**LOC100798346 – dynamin GTPase, Glycine max**

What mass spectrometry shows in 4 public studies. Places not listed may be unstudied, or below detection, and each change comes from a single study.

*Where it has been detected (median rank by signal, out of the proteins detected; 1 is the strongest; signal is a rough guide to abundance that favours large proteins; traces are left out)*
• radicle | #720 of 3100 (1 study)
• leaf | #1700 of 7200 (1 study)
• alternative protein food | #2600 of 4300 (1 study)

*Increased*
• flooding (2 days) vs non-flooded, in wild type [roots including hypocotyl of 4-day-old soybean seedlings, cultivar Enrei]: quantified only in WT flooded (n=3)